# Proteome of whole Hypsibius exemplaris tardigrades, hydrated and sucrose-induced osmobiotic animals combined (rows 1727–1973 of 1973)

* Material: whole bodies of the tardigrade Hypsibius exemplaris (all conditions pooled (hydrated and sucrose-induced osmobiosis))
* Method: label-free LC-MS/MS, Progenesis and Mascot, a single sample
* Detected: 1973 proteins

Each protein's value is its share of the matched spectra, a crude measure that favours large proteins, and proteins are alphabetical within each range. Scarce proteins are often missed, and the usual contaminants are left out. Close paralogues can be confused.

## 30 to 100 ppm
* A0A0U3BL26 Putative Ycf66-like protein
* BV898_00035 Titin
* BV898_00061 Vesicular glutamate transporter 2
* BV898_00092 Phosphodiesterase
* BV898_00137 Phenazine biosynthesis-like domain-containing protein
* BV898_00144 Cytidine deaminase
* BV898_00215 cAMP-dependent protein kinase catalytic subunit alpha
* BV898_00216 Metal transporter CNNM2
* BV898_00217 Putative Failed axon connections-like protein
* BV898_00473 Putative Serine/threonine-protein phosphatase 4 regulatory subunit 1
* BV898_00619 Putative Apolipoprotein D
* BV898_00656 Lethal(2) giant larvae protein-like protein 1
* BV898_00695 Heat shock 70 kDa protein cognate 4
* BV898_00780 Cytochrome b-c1 complex subunit 7
* BV898_00796 Putative Double-strand-break repair protein rad21-like protein
* BV898_00839 VWFC domain-containing protein
* BV898_00911 Uncharacterized protein
* BV898_00966 von Willebrand factor A domain-containing protein 5A
* BV898_01023 Transmembrane protein
* BV898_01046 Glycerol-3-phosphate acyltransferase 4
* BV898_01068 Protein quiver
* BV898_01100 Mucin-5AC
* BV898_01209 P-type domain-containing protein
* BV898_01331 F0F1 ATP synthase subunit alpha
* BV898_01405 Uncharacterized protein
* BV898_01498 28S ribosomal protein S9, mitochondrial
* BV898_01501 Peptidyl-prolyl cis-trans isomerase
* BV898_01520 Golgi-specific brefeldin A-resistance guanine nucleotide exchange factor 1
* BV898_01630 CUGBP Elav-like family member 3
* BV898_01657 Pancreatic triacylglycerol lipase
* BV898_01678 Flavin-containing monooxygenase
* BV898_01705 Rho-related GTP-binding protein RhoA-A
* BV898_01719 NADH dehydrogenase [ubiquinone] 1 alpha subcomplex subunit 2
* BV898_01785 Putative THAP domain-containing protein 4
* BV898_01827 Peroxiredoxin-1
* BV898_01899 Myosin heavy chain, muscle
* BV898_01903 Mitochondrial Rho GTPase
* BV898_01969 Ras-related protein Rap-2c
* BV898_01987 Putative Uroporphyrinogen decarboxylase
* BV898_02187 Guanine nucleotide-binding protein-like 3-like protein
* BV898_02240 Putative Transmembrane protein 115
* BV898_02256 alpha-1,2-Mannosidase
* BV898_02278 Striatin
* BV898_02380 Putative Glutathione S-transferase 2
* BV898_02433 Epidermal growth factor receptor kinase substrate 8-like protein 2
* BV898_02529 Protein phosphatase inhibitor 2
* BV898_02542 Pleiotropic regulator 1
* BV898_02597 Structural maintenance of chromosomes protein
* BV898_02605 Protein sleepless
* BV898_02732 Putative Myosin-2 essential light chain
* BV898_02856 Mothers against decapentaplegic homolog
* BV898_02893 Putative Pancreatic triacylglycerol lipase
* BV898_02894 Glycine N-acyltransferase-like protein
* BV898_02910 LRRCT domain-containing protein
* BV898_03011 Maleylacetoacetate isomerase
* BV898_03077 Apple domain-containing protein
* BV898_03113 Protein groucho-2
* BV898_03158 Multidrug resistance protein 1
* BV898_03183 Cytochrome c oxidase subunit 5A, mitochondrial
* BV898_03230 DBH-like monooxygenase protein 1-like protein
* BV898_03283 Putative Plasma kallikrein
* BV898_03304 Atrophin-1
* BV898_03317 Uncharacterized oxidoreductase
* BV898_03343 Non-specific serine/threonine protein kinase
* BV898_03469 Nuclear factor of activated T-cells 5
* BV898_03617 Serine-rich adhesin for platelets
* BV898_03621 T-complex protein 11-like protein 1
* BV898_03671 Phosphodiesterase
* BV898_03729 39S ribosomal protein L22, mitochondrial
* BV898_03785 Protein lap4
* BV898_03857 Breast carcinoma-amplified sequence 3
* BV898_03883 Uncharacterized protein
* BV898_03985 Asparaginase
* BV898_03987 Hydroxysteroid dehydrogenase-like protein 2
* BV898_04000 28S ribosomal protein S29, mitochondrial
* BV898_04064 Putative Peroxisomal N(1)-acetyl-spermine/spermidine oxidase
* BV898_04215 Putative Cadherin-23
* BV898_04230 P-loop containing nucleoside triphosphate hydrolase protein
* BV898_04289 Transcriptional repressor CTCF
* BV898_04456 SUEL-type lectin domain-containing protein
* BV898_04480 Clathrin interactor 1
* BV898_04491 Choline/ethanolaminephosphotransferase 1
* BV898_04664 Coatomer subunit zeta
* BV898_04760 Cytoskeleton-associated protein 5
* BV898_04826 Urease
* BV898_04863 AP-3 complex subunit delta-1
* BV898_04988 ADAMTS-like protein 4
* BV898_04998 Histone H2A
* BV898_05008 Calsyntenin-1
* BV898_05286 Nuclear protein localization protein 4-like protein
* BV898_05379 Cystatin domain-containing protein
* BV898_05432 Putative 78 kDa glucose-regulated protein
* BV898_05605 Putative Nucleolar and coiled-body phosphoprotein 1
* BV898_05665 DUF3456 domain-containing protein
* BV898_05829 UBX domain-containing protein
* BV898_05840 Mannose-1-phosphate guanyltransferase alpha-B
* BV898_05896 Dynein light intermediate chain
* BV898_05924 Stromal interaction molecule 1
* BV898_06083 V-type proton ATPase subunit a
* BV898_06164 Histone deacetylase 6
* BV898_06209 Quinone oxidoreductase
* BV898_06332 Arylsulfatase J
* BV898_06376 Ubiquitin conjugation factor E4 A
* BV898_06402 Nuclear pore complex protein
* BV898_06433 Putative transferase CAF17-like protein, mitochondrial
* BV898_06500 Apolipoprotein D
* BV898_06615 ATPase family AAA domain-containing protein 3-A
* BV898_06647 G protein-coupled receptor kinase
* BV898_06659 DUF659 domain-containing protein
* BV898_06663 DUF3506 domain-containing protein
* BV898_06674 Kinesin-like protein
* BV898_06706 Oligopeptidase A
* BV898_06755 28S ribosomal protein S5, mitochondrial
* BV898_06768 Cytochrome P450 4V2
* BV898_06785 Tubulin-specific chaperone D
* BV898_06849 Intersectin-2
* BV898_06854 Putative Smoothelin
* BV898_06959 Bifunctional coenzyme A synthase
* BV898_07051 Secreted protein
* BV898_07066 Rho GTPase-activating protein 44
* BV898_07199 Putative Cleavage and polyadenylation specificity factor subunit 6
* BV898_07201 Sequestosome-1
* BV898_07261 ZP domain-containing protein
* BV898_07357 Polypeptide N-acetylgalactosaminyltransferase
* BV898_07444 Putative Nucleolar transcription factor 1
* BV898_07506 Splicing factor 3A subunit 3
* BV898_07535 Putative Sulfotransferase 1C2
* BV898_07608 N-acetyltransferase domain-containing protein
* BV898_07623 BTB/POZ domain-containing protein KCTD12
* BV898_07676 Tyrosine decarboxylase
* BV898_07719 StAR-related lipid transfer protein 7, mitochondrial
* BV898_07791 Ubiquitinyl hydrolase 1
* BV898_07835 Haloacid dehalogenase-like hydrolase domain-containing protein 2
* BV898_07841 Carboxypeptidase
* BV898_07872 Putative 40S ribosomal protein S30
* BV898_07886 Eukaryotic translation initiation factor 4 gamma 2
* BV898_07899 Protocadherin Fat 4
* BV898_08037 EB domain-containing protein
* BV898_08382 ER membrane protein complex subunit 3
* BV898_08410 Coiled-coil domain-containing protein 22 homolog
* BV898_08411 2-methoxy-6-polyprenyl-1,4-benzoquinol methylase, mitochondrial
* BV898_08437 E2 ubiquitin-conjugating enzyme
* BV898_08480 Deoxyhypusine synthase
* BV898_08522 Phosphoinositide phospholipase C
* BV898_08584 Arylsulfatase I
* BV898_08603 Cytochrome P450 1A1
* BV898_08616 Phenazine biosynthesis-like domain-containing protein 2
* BV898_08744 Dual specificity mitogen-activated protein kinase kinase 2
* BV898_08806 Peptidylprolyl isomerase
* BV898_08892 Dickkopf_N domain-containing protein
* BV898_09031 C-type lectin domain-containing protein
* BV898_09076 Fes1 domain-containing protein
* BV898_09268 Glucosamine 6-phosphate N-acetyltransferase
* BV898_09306 Retinoblastoma family protein
* BV898_09327 Anamorsin homolog
* BV898_09479 Inositol hexakisphosphate and diphosphoinositol-pentakisphosphate kinase
* BV898_09501 Polysacc_synt_4 domain-containing protein
* BV898_09630 Metalloendopeptidase OMA1, mitochondrial
* BV898_09658 AP-3 complex subunit mu-1
* BV898_09693 2-(3-amino-3-carboxypropyl)histidine synthase subunit 2
* BV898_09752 LSM14 domain-containing protein
* BV898_09798 Rab proteins geranylgeranyltransferase component A
* BV898_09858 Myb_DNA-bind_5 domain-containing protein
* BV898_09875 CCR4-NOT transcription complex subunit 1
* BV898_09883 Ribosome biogenesis protein BRX1 homolog
* BV898_09943 Nodal modulator 3
* BV898_09950 GPI-anchor transamidase
* BV898_10112 1-phosphatidylinositol 4,5-bisphosphate phosphodiesterase
* BV898_10151 Signal recognition particle subunit SRP68
* BV898_10189 Methyltransf_25 domain-containing protein
* BV898_10263 Secreted protein
* BV898_10408 Glycylpeptide N-tetradecanoyltransferase
* BV898_10471 Vesicular acetylcholine transporter
* BV898_10472 Choline O-acetyltransferase
* BV898_10490 Neprilysin
* BV898_10532 Fibroin heavy chain
* BV898_10542 Mannose-P-dolichol utilization defect 1 protein-like protein
* BV898_10602 Cytochrome P450 2J2
* BV898_10621 Putative U2 small nuclear ribonucleoprotein B
* BV898_11230 tRNA (cytosine(34)-C(5))-methyltransferase
* BV898_11287 WD repeat-containing protein 82
* BV898_11668 THO complex subunit 2
* BV898_11797 Putative Ragulator complex protein LAMTOR3-B
* BV898_11839 Nodule Cysteine-Rich (NCR) secreted peptide
* BV898_11870 Protein LZIC
* BV898_11912 Calcium permeable stress-gated cation channel 1
* BV898_11961 Procollagen-lysine 5-dioxygenase
* BV898_12027 RRM domain-containing protein
* BV898_12068 Calcium uniporter protein
* BV898_12122 Src substrate protein p85
* BV898_12266 Aldo-keto reductase family 1 member C23-like protein
* BV898_12480 DUF2807 domain-containing protein
* BV898_12582 SH3 domain-containing protein
* BV898_12661 Putative Gamma-interferon-inducible lysosomal thiol reductase
* BV898_12876 Cytochrome P450 2J5
* BV898_13104 Splicing factor 3A subunit 1
* BV898_13207 PBPe domain-containing protein
* BV898_13427 LAM_G_DOMAIN domain-containing protein
* BV898_13477 GLOBIN domain-containing protein
* BV898_13572 DUF4773 domain-containing protein
* BV898_13723 Crooked neck-like protein 1
* BV898_13794 Ufm1-specific protease 2
* BV898_13802 RRM domain-containing protein
* BV898_13888 Glycerol-3-phosphate acyltransferase 3
* BV898_13899 Calbindin-32
* BV898_13973 Putative Sorbin and SH3 domain-containing protein 2
* BV898_13974 Protein transport protein Sec31A
* BV898_13985 Putative DBH-like monooxygenase protein 1
* BV898_14147 Glyco_hydro_114 domain-containing protein
* BV898_14161 Origin recognition complex subunit 1
* BV898_14177 DUF2807 domain-containing protein
* BV898_14294 Hydroxymethylglutaryl-CoA synthase
* BV898_14297 Pleckstrin-like proteiny domain-containing family F member 2

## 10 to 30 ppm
* BV898_00661 Allene oxide synthase-lipoxygenase protein
* BV898_01490 Defective in cullin neddylation protein
* BV898_01500 Putative Phosducin-like protein
* BV898_02068 Carboxylic ester hydrolase
* BV898_02438 Putative Carboxypeptidase N subunit 2
* BV898_02711 BTB domain-containing protein
* BV898_03728 Tartrate-resistant acid phosphatase type 5
* BV898_04040 SAP domain-containing protein
* BV898_04046 Protein FRG1
* BV898_04345 Putative Stromal membrane-associated protein 2
* BV898_04454 Cysteine protease
* BV898_04737 Uncharacterized protein
* BV898_05793 Heat shock cognate 71 kDa protein
* BV898_05816 TMF_TATA_bd domain-containing protein
* BV898_06091 Synaptosomal-associated protein
* BV898_06406 Multifunctional methyltransferase subunit TRM112-like protein
* BV898_06473 Uncharacterized protein
* BV898_06589 Non-specific serine/threonine protein kinase
* BV898_06677 Protein flightless-1
* BV898_07351 SHNi-TPR domain-containing protein
* BV898_07585 RNA polymerase-associated protein CTR9-like protein
* BV898_08393 Putative Homoserine O-acetyltransferase
* BV898_08448 KH domain-containing protein
* BV898_09432 RNA cytidine acetyltransferase
* BV898_09749 Elongator complex protein 3
* BV898_10300 ADP-ribosylation factor-binding protein GGA1
* BV898_10377 Protein odr-4 homolog
* BV898_11926 Secreted protein
* BV898_11983 N-acetyltransferase domain-containing protein
* BV898_12039 AP complex subunit sigma
* BV898_12053 ZP domain-containing protein
* BV898_12323 Cleft lip and palate transmembrane protein 1-like protein
* BV898_13081 Putative DBH-like monooxygenase protein 1
* BV898_13413 FAS-associated factor 2-B